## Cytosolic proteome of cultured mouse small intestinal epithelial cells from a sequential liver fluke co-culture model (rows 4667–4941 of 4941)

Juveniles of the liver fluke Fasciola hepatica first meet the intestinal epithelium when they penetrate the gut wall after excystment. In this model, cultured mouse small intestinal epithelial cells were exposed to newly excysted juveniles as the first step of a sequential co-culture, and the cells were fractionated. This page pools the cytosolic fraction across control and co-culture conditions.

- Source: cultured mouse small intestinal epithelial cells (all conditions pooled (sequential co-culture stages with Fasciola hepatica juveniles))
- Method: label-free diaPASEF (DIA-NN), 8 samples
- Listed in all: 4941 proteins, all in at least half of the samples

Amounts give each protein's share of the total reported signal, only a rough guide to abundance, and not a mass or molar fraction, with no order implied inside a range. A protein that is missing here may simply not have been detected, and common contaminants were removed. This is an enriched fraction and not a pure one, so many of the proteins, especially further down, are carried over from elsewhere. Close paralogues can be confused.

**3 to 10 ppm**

| Gene | Protein name | Usual location |
| --- | --- | --- |
| Abcb10 | ATP-binding cassette sub-family B member 10, mitochondrial | mitochondrion |
| Abhd10 | Palmitoyl-protein thioesterase ABHD10, mitochondrial | mitochondrion |
| Acbd5 | Acyl-CoA-binding domain-containing protein 5 | peroxisome |
| Actg1 | Actin, cytoplasmic 2 | cytoplasm and cytoskeleton |
| Afap1l2 | Actin filament-associated protein 1-like 2 | cytoplasm |
| Akap8l | A-kinase anchor protein 8-like | nucleus and pml body |
| Alg5 | Dolichyl-phosphate beta-glucosyltransferase | endoplasmic reticulum |
| Als2cl | ALS2 C-terminal-like protein | cytoplasm |
| Ambra1 | Activating molecule in BECN1-regulated autophagy protein 1 | endoplasmic reticulum and cytoplasm |
| Angel2 | Protein angel homolog 2 |  |
| Ap5z1 | AP-5 complex subunit zeta-1 | cytoplasm and nucleus |
| Apba3 | Amyloid-beta A4 precursor protein-binding family A member 3 | cytoplasm and perinuclear region |
| Arhgap12 | Rho GTPase-activating protein 12 |  |
| Arhgap5 | Rho GTPase-activating protein 5 | cytoplasm and cell membrane |
| Arhgef6 | Rho guanine nucleotide exchange factor 6 | cell projection and lamellipodium |
| Arid4a | AT-rich interactive domain-containing protein 4A | nucleus |
| Armcx2 | Armadillo repeat-containing X-linked protein 2 | mitochondrion |
| Armt1 | Damage-control phosphatase ARMT1 |  |
| Arrb2 | Beta-arrestin-2 | cytoplasm and nucleus |
| Atf7 | Cyclic AMP-dependent transcription factor ATF-7 | nucleus and nucleoplasm |
| Atl1 | Atlastin-1 | endoplasmic reticulum and Golgi |
| Atp2c1 | Calcium-transporting ATPase type 2C member 1 | Golgi |
| Atp9a | Probable phospholipid-transporting ATPase IIA | early endosome membrane and recycling endosome membrane |
| Bacc1 | BPTF-associated chromatin complex component 1 | nucleus |
| Baz1a | Bromodomain adjacent to zinc finger domain protein 1A | nucleus |
| Becn1 | Beclin-1 | cytoplasm and Golgi |
| Bin3 | Bridging integrator 3 | cytoplasm and cytoskeleton |
| Bola3 | BolA-like protein 3 | mitochondrion |
| Cab39l | Calcium-binding protein 39-like |  |
| Cdh2 | Cadherin-2 | cell membrane and sarcolemma |
| Cdk13 | Cyclin-dependent kinase 13 | nucleus |
| Chchd1 | Small ribosomal subunit protein mS37 | mitochondrion and nucleus |
| Chtf18 | Chromosome transmission fidelity protein 18 homolog | nucleus |
| Clec16a | Protein CLEC16A | endosome membrane and lysosome |
| Clptm1l | Lipid scramblase CLPTM1L | endoplasmic reticulum |
| Cmc1 | COX assembly mitochondrial protein homolog | mitochondrion |
| Comtd1 | Catechol O-methyltransferase domain-containing protein 1 | membrane |
| Cpe | Carboxypeptidase E | cytoplasmic vesicle and secretory vesicle |
| Crim1 | Cysteine-rich motor neuron 1 protein | membrane |
| Cth | Cystathionine gamma-lyase | cytoplasm |
| Cxxc1 | CXXC-type zinc finger protein 1 | nucleus |
| Cybc1 | Cytochrome b-245 chaperone 1 | endoplasmic reticulum |
| Dag1 | Dystroglycan 1 | secreted and extracellular space |
| Dcun1d3 | DCN1-like protein 3 | cell membrane and cytoplasm |
| Ddhd2 | Triacylglycerol hydrolase DDHD2 | cytoplasm and cytosol |
| Ddrgk1 | DDRGK domain-containing protein 1 | endoplasmic reticulum |
| Ddx51 | ATP-dependent RNA helicase DDX51 | nucleus and nucleolus |
| Depdc5 | GATOR1 complex protein DEPDC5 | lysosome and cytoplasm |
| Dgkz | Diacylglycerol kinase zeta | nucleus and cytoplasm |
| Dhx32 | Putative pre-mRNA-splicing factor ATP-dependent RNA helicase DHX32 | nucleus and mitochondrion |
| Diaph2 | Protein diaphanous homolog 2 |  |
| Diaph3 | Protein diaphanous homolog 3 | cytoplasm and nucleus |
| Dnah17 | Dynein axonemal heavy chain 17 | cytoplasm and cytoskeleton |
| DSCC1 | Sister chromatid cohesion protein DCC1 | nucleus |
| Dsn1 | Kinetochore-associated protein DSN1 homolog | nucleus and chromosome |
| Dtd2 | D-aminoacyl-tRNA deacylase 2 | cytoplasm |
| Dtnbp1 | Dysbindin | cytoplasm and cytoplasmic vesicle membrane |
| Dtx3l | E3 ubiquitin-protein ligase DTX3L | cytoplasm and nucleus |
| Dvl1 | Segment polarity protein dishevelled homolog DVL-1 | cell membrane and cytoplasm |
| Eapp | E2F-associated phosphoprotein | cytoplasm and nucleus |
| Ensa | Alpha-endosulfine | cytoplasm |
| Eps8 | Epidermal growth factor receptor kinase substrate 8 | cytoplasm and cell cortex |
| Exoc3l1 | Exocyst complex component 3-like protein | cytoplasmic vesicle and secretory vesicle |
| Fam171a1 | Family with sequence similarity 171, member A1 |  |
| Fam3a | Protein FAM3A | secreted |
| Fchsd2 | F-BAR and double SH3 domains protein 2 | cytoplasm and cell junction |
| Flad1 | FAD synthase | cytoplasm |
| Fxyd5 | FXYD domain-containing ion transport regulator 5 | cell membrane and basolateral cell membrane |
| Gimap8 | GTPase IMAP family member 8 | endoplasmic reticulum and Golgi |
| Gins1 | DNA replication complex GINS protein PSF1 | nucleus and chromosome |
| Glmp | Glycosylated lysosomal membrane protein | lysosome |
| Gltp | Glycolipid transfer protein | cytoplasm |
| Golga7 | Golgin subfamily A member 7 | Golgi |
| Gorasp1 | Golgi reassembly-stacking protein 1 | Golgi |
| Gpn3 | GPN-loop GTPase 3 |  |
| Gprc5a | Retinoic acid-induced protein 3 | cell membrane |
| Gtf3c2 | General transcription factor 3C polypeptide 2 | nucleus |
| Gxylt1 | Glucoside xylosyltransferase 1 | membrane |
| Hacd3 | Very-long-chain (3R)-3-hydroxyacyl-CoA dehydratase 3 | endoplasmic reticulum |
| Haus3 | HAUS augmin-like complex subunit 3 | cytoplasm and cytoskeleton |
| Hcfc2 | Host cell factor 2 | cytoplasm and nucleus |
| Hemk2 | Methyltransferase HEMK2 | nucleus |
| Hps5 | BLOC-2 complex member HPS5 | cytoplasm and cytosol |
| Hus1 | Checkpoint protein HUS1 | nucleus and cytoplasm |
| Ifit3 | Interferon-induced protein with tetratricopeptide repeats 3 | cytoplasm and mitochondrion |
| Ifitm3 | Interferon-induced transmembrane protein 3 | cell membrane and late endosome membrane |
| Ift74 | Intraflagellar transport protein 74 homolog | cell projection and cilium |
| Ints10 | Integrator complex subunit 10 | nucleus |
| Ints5 | Integrator complex subunit 5 | nucleus and cytoplasm |
| Ip6k1 | Inositol hexakisphosphate kinase 1 | cytoplasm and nucleus |
| Iqsec1 | IQ motif and SEC7 domain-containing protein 1 | cytoplasm and nucleus |
| Isg15 | Ubiquitin-like protein ISG15 | cytoplasm and secreted |
| Isy1 | Pre-mRNA-splicing factor ISY1 homolog | nucleus |
| Itch | E3 ubiquitin-protein ligase Itchy | cell membrane and cytoplasm |
| Itm2c | Integral membrane protein 2C | lysosome and cell membrane |
| Itpripl2 | Inositol 1,4,5-trisphosphate receptor-interacting protein-like 2 | membrane |
| Jagn1 | Protein jagunal homolog 1 | endoplasmic reticulum |
| Kif23 | Kinesin-like protein KIF23 | nucleus and cytoplasm |
| Kif3c | Kinesin-like protein KIF3C | cytoplasm and cytoskeleton |
| Klhl5 | Kelch-like 5 |  |
| Knop1 | Lysine-rich nucleolar protein 1 | nucleus and nucleolus |
| Lgals8 | Galectin-8 | cytoplasmic vesicle and cytoplasm |
| Llph | Protein LLP homolog | nucleus and nucleolus |
| Lpin1 | Phosphatidate phosphatase LPIN1 | mitochondrion and cytoplasm |
| Lrch3 | DISP complex protein LRCH3 | cytoplasm |
| Lrp5 | Low-density lipoprotein receptor-related protein 5 | membrane and endoplasmic reticulum |
| Ly6c1 | Lymphocyte antigen 6C1 | cell membrane |
| Lztr1 | Leucine-zipper-like transcriptional regulator 1 | endomembrane system and recycling endosome |
| Map4k3 | Mitogen-activated protein kinase kinase kinase kinase 3 |  |
| Mea1 | Male-enhanced antigen 1 |  |
| Meaf6 | Chromatin modification-related protein MEAF6 | nucleus and nucleolus |
| Med12 | Mediator of RNA polymerase II transcription subunit 12 | nucleus |
| Med29 | Mediator of RNA polymerase II transcription subunit 29 | nucleus |
| Med4 | Mediator of RNA polymerase II transcription subunit 4 | nucleus |
| Mettl14 | N(6)-adenosine-methyltransferase non-catalytic subunit METTL14 | nucleus |
| Mettl18 | Histidine protein methyltransferase 1 homolog | cytoplasm and cytosol |
| Mettl2 | tRNA N(3)-cytidine methyltransferase METTL2 | cytoplasm |
| Micu2 | Calcium uptake protein 2, mitochondrial | mitochondrion |
| Mocs3 | Adenylyltransferase and sulfurtransferase MOCS3 | cytoplasm and cytosol |
| Mrpl14 | Large ribosomal subunit protein uL14m | mitochondrion |
| Mrpl49 | Large ribosomal subunit protein mL49 | mitochondrion |
| Mrps11 | Small ribosomal subunit protein uS11m | mitochondrion |
| Mrps21 | Small ribosomal subunit protein bS21m | mitochondrion |
| Mtcl2 | Microtubule cross-linking factor 2 | secreted and cytoplasm |
| Myo10 | Unconventional myosin-X | cytoplasm and cytosol |
| Ncapd3 | Condensin-2 complex subunit D3 | nucleus |
| Nceh1 | Neutral cholesterol ester hydrolase 1 | cell membrane and microsome |
| Nde1 | Nuclear distribution protein nudE homolog 1 | cytoplasm and cytoskeleton |
| Ndst1 | Bifunctional heparan sulfate N-deacetylase/N-sulfotransferase 1 | Golgi |
| Ndufa2 | NADH dehydrogenase [ubiquinone] 1 alpha subcomplex subunit 2 | mitochondrion |
| Ndufaf2 | NADH dehydrogenase [ubiquinone] 1 alpha subcomplex assembly factor 2 | mitochondrion |
| Ndufb7 | NADH dehydrogenase [ubiquinone] 1 beta subcomplex subunit 7 | mitochondrion |
| Noct | Nocturnin | cytoplasm and nucleus |
| Nol9 | Polynucleotide 5'-hydroxyl-kinase NOL9 | nucleus and nucleolus |
| Nom1 | Nucleolar MIF4G domain-containing protein 1 | nucleus and nucleolus |
| Nsl1 | Kinetochore-associated protein NSL1 homolog | nucleus and chromosome |
| Nsrp1 | Nuclear speckle splicing regulatory protein 1 | nucleus |
| Nudt8 | Mitochondrial coenzyme A diphosphatase NUDT8 | mitochondrion |
| Orc4 | Origin recognition complex subunit 4 | nucleus |
| Orc5 | Origin recognition complex subunit 5 | nucleus and chromosome |
| Os9 | Protein OS-9 | endoplasmic reticulum |
| Pafah2 | Platelet-activating factor acetylhydrolase 2, cytoplasmic | cytoplasm and membrane |
| Parp9 | Protein mono-ADP-ribosyltransferase PARP9 | cytoplasm and cytosol |
| Pbrm1 | Protein polybromo-1 | nucleus |
| Pdrg1 | p53 and DNA damage-regulated protein 1 | cytoplasm |
| Pex6 | Peroxisomal ATPase PEX6 | cytoplasm and cytosol |
| Phf23 | PHD finger protein 23 | nucleus and cytoplasm |
| Pi4k2a | Phosphatidylinositol 4-kinase type 2-alpha | Golgi and membrane raft |
| Pigs | GPI-anchor transamidase component PIGS | endoplasmic reticulum |
| Pik3ca | Phosphatidylinositol 4,5-bisphosphate 3-kinase catalytic subunit alpha isoform |  |
| Pkn3 | Serine/threonine-protein kinase N3 | nucleus and cytoplasm |
| Pkp2 | Plakophilin-2 | nucleus and cell junction |
| Plekha5 | Pleckstrin homology domain containing, family A member 5 |  |
| Polr3e | DNA-directed RNA polymerase III subunit RPC5 | nucleus |
| Pop4 | Ribonuclease P protein subunit p29 | nucleus and nucleolus |
| Pou2f1 | POU domain, class 2, transcription factor 1 | nucleus |
| Ppp1r14b | Protein phosphatase 1 regulatory subunit 14B | cytoplasm |
| Prcc | Papillary Renal Cell carcinoma (Translocation-associated) |  |
| Prelid3b | PRELI domain containing protein 3B |  |
| Prkag2 | 5'-AMP-activated protein kinase subunit gamma-2 |  |
| Psmc3ip | Homologous-pairing protein 2 homolog | nucleus |
| Pus7l | Pseudouridylate synthase PUS7L |  |
| Pyroxd1 | Pyridine nucleotide-disulfide oxidoreductase domain-containing protein 1 | nucleus and cytoplasm |
| Q9CRC3 | UPF0235 protein C15orf40 homolog |  |
| R3hdm2 | R3H domain-containing protein 2 | nucleus |
| Rab27a | Ras-related protein Rab-27A | membrane and melanosome |
| Rab30 | Ras-related protein Rab-30 | membrane and Golgi |
| Ralgapa1 | Ral GTPase-activating protein subunit alpha-1 | cytoplasm and nucleus |
| Rasa2 | Ras GTPase-activating protein 2 | cell membrane |
| Rb1cc1 | RB1-inducible coiled-coil protein 1 | nucleus and cytoplasm |
| Rbm19 | Probable RNA-binding protein 19 | nucleus and nucleolus |
| Rbm42 | RNA-binding protein 42 | nucleus and cytoplasm |
| Reck | Reversion-inducing cysteine-rich protein with Kazal motifs | cell membrane |
| Reep6 | Receptor expression-enhancing protein 6 | endoplasmic reticulum and cytoplasmic vesicle |
| Rexo4 | RNA exonuclease 4 | nucleus and nucleolus |
| Rhbdf2 | Inactive rhomboid protein 2 | endoplasmic reticulum |
| Rhot2 | Mitochondrial Rho GTPase 2 | mitochondrion |
| Rngtt | mRNA-capping enzyme | nucleus |
| Rrn3 | RNA polymerase I-specific transcription initiation factor RRN3 | nucleus and nucleolus |
| Rrp7a | Ribosomal RNA-processing protein 7 homolog A | nucleus and nucleolus |
| Scamp2 | Secretory carrier-associated membrane protein 2 | Golgi and recycling endosome membrane |
| Scarb1 | Scavenger receptor class B member 1 | cell membrane and membrane |
| Scfd2 | Sec1 family domain-containing protein 2 |  |
| Sel1l | Protein sel-1 homolog 1 | endoplasmic reticulum |
| Sele | E-selectin | cell membrane |
| Sft2d3 | Vesicle transport protein SFT2C | membrane |
| Sgf29 | SAGA-associated factor 29 | nucleus |
| Sipa1l2 | Signal-induced proliferation-associated 1-like protein 2 |  |
| Slc11a2 | Natural resistance-associated macrophage protein 2 | Golgi and early endosome membrane |
| Slc7a11 | Cystine/glutamate transporter | cell membrane and cell projection |
| Smdt1 | Essential MCU regulator, mitochondrial | mitochondrion |
| Soat1 | Sterol O-acyltransferase 1 | endoplasmic reticulum |
| Stx16 | Syntaxin-16 | Golgi |
| Sufu | Suppressor of fused homolog | cytoplasm and nucleus |
| Suz12 | Polycomb protein Suz12 | nucleus and chromosome |
| Tapbp | Tapasin | endoplasmic reticulum |
| Tbc1d14 | TBC1 domain family member 14 | Golgi |
| Tcf12 | Transcription factor 12 | nucleus |
| Tcn2 | Transcobalamin-2 | secreted |
| Tdg | G/T mismatch-specific thymine DNA glycosylase | nucleus |
| Tead1 | Transcriptional enhancer factor TEF-1 | nucleus |
| Tex30 | Testis-expressed protein 30 |  |
| Timm29 | Mitochondrial import inner membrane translocase subunit Tim29 | mitochondrion |
| Timmdc1 | Complex I assembly factor TIMMDC1, mitochondrial | mitochondrion |
| Timp1 | Metalloproteinase inhibitor 1 | secreted |
| Tmed8 | Protein TMED8 |  |
| Tmem205 | Transmembrane protein 205 | membrane |
| Tmx2 | Thioredoxin-related transmembrane protein 2 | endoplasmic reticulum and mitochondrion |
| Tnfrsf12a | Tumor necrosis factor receptor superfamily member 12A | membrane |
| Tnrc6b | Trinucleotide repeat-containing gene 6B protein | cytoplasm and p-body |
| Traf3ip1 | TRAF3-interacting protein 1 | cytoplasm and cytoskeleton |
| Trim24 | Transcription intermediary factor 1-alpha | nucleus and cytoplasm |
| Tsc1 | Hamartin | lysosome and cytoplasm |
| Tspan31 | Tetraspanin-31 | membrane |
| Txnip | Thioredoxin-interacting protein | cytoplasm |
| Ube2j1 | Ubiquitin-conjugating enzyme E2 J1 | endoplasmic reticulum |
| Ugt1a6 | UDP-glucuronosyltransferase 1A6 | microsome and endoplasmic reticulum |
| Uhrf2 | E3 ubiquitin-protein ligase UHRF2 | nucleus and chromosome |
| Uqcc3 | Ubiquinol-cytochrome-c reductase complex assembly factor 3 | mitochondrion |
| Urb1 | Nucleolar pre-ribosomal-associated protein 1 | nucleus and nucleolus |
| Utp6 | U3 small nucleolar RNA-associated protein 6 homolog | nucleus and nucleolus |
| Uxt | Protein UXT | cytoplasm and nucleus |
| Vamp5 | Vesicle-associated membrane protein 5 | cell membrane and endomembrane system |
| Vps37c | Vacuolar protein sorting-associated protein 37C | late endosome membrane |
| Vps41 | Vacuolar protein sorting-associated protein 41 homolog | endosome membrane and late endosome membrane |
| Wls | Protein wntless homolog | Golgi and cytoplasmic vesicle membrane |
| Xaf1 | XIAP-associated factor 1 | cytoplasm and nucleus |
| Yju2 | Splicing factor YJU2 | nucleus |
| Zeb1 | Zinc finger E-box-binding homeobox 1 | nucleus |
| Zer1 | Protein zer-1 homolog |  |
| Zmat3 | Zinc finger matrin-type protein 3 | nucleus and nucleolus |
| Zmynd8 | Zinc finger, MYND-type containing 8 |  |
| Znf346 | Zinc finger protein 346 | nucleus and nucleolus |
| Znf512 | Zinc finger protein 512 | nucleus |

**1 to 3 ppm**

| Gene | Protein name | Usual location |
| --- | --- | --- |
| 5031439G07Rik | RIKEN cDNA 5031439G07 gene |  |
| Amotl2 | Angiomotin-like protein 2 | recycling endosome and cytoplasm |
| Aox1 | Aldehyde oxidase 1 | cytoplasm |
| Atg2a | Autophagy-related protein 2 homolog A | preautophagosomal structure membrane and lipid droplet |
| Bag4 | BAG family molecular chaperone regulator 4 | cytoplasm |
| Camsap1 | Calmodulin-regulated spectrin-associated protein 1 | cytoplasm and cytoskeleton |
| Ccnl1 | Cyclin-L1 | nucleus and nucleoplasm |
| Chd2/Chd1 | Chromodomain-helicase-DNA-binding protein 2 | nucleus |
| Ciz1 | CDKN1A interacting zinc finger protein 1 |  |
| Frmd4a | FERM domain-containing protein 4A | cytoplasm and cytoskeleton |
| Gatm | Glycine amidinotransferase, mitochondrial | mitochondrion |
| Gemin6 | Gem-associated protein 6 | nucleus and nucleoplasm |
| Gpr39 | G-protein coupled receptor 39 | cell membrane |
| H2ac20/Hist2h2aa1 | Histone H2A type 2-C | nucleus and chromosome |
| Hs2st1 | Heparan sulfate 2-O-sulfotransferase 1 | Golgi |
| Itfg1 | T-cell immunomodulatory protein | secreted and membrane |
| Klhl20 | Kelch-like protein 20 | cytoplasm and perinuclear region |
| Lancl2 | LanC-like protein 2 | nucleus and cytoplasm |
| Mfap3l | Microfibrillar-associated protein 3-like | cell membrane and nucleus |
| Mrpl34 | Large ribosomal subunit protein bL34m | mitochondrion |
| Ncoa1 | Nuclear receptor coactivator 1 | nucleus |
| Pask | PAS domain-containing serine/threonine-protein kinase | cytoplasm and nucleus |
| Pigk | GPI-anchor transamidase | endoplasmic reticulum |
| Pinx1 | PIN2/TERF1-interacting telomerase inhibitor 1 | nucleus and nucleolus |
| Psmd10 | 26S proteasome non-ATPase regulatory subunit 10 | cytoplasm and nucleus |
| Qsox2 | Sulfhydryl oxidase 2 | membrane |
| Rab2b | Ras-related protein Rab-2B | cell membrane and endoplasmic reticulum |
| Rc3h2/Rc3h1 | Roquin-2 | cytoplasm and p-body |
| Rif1 | Telomere-associated protein RIF1 | nucleus and chromosome |
| Selenoo | Protein adenylyltransferase SelO, mitochondrial | mitochondrion |
| Sipa1l1 | Signal-induced proliferation-associated 1-like protein 1 | cytoplasm and cytoskeleton |
| Smap | Small acidic protein |  |
| Smarcal1 | SWI/SNF-related matrix-associated actin-dependent regulator of chromatin subfamily A-like protein 1 | nucleus |
| Smg6 | Telomerase-binding protein EST1A | nucleus and nucleolus |
| Spns1 | Protein spinster homolog 1 | lysosome |
| Spp1 | Osteopontin | secreted |
| Syde1 | Rho GTPase-activating protein SYDE1 |  |
| Timm22 | Mitochondrial import inner membrane translocase subunit Tim22 | mitochondrion |
| Tor2a | Torsin-2A | endoplasmic reticulum |
| Zgpat | Zinc finger CCCH-type with G patch domain-containing protein | nucleus |

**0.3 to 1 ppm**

| Gene | Protein | Usual location |
| --- | --- | --- |
| Rad1 | Cell cycle checkpoint protein RAD1 | nucleus |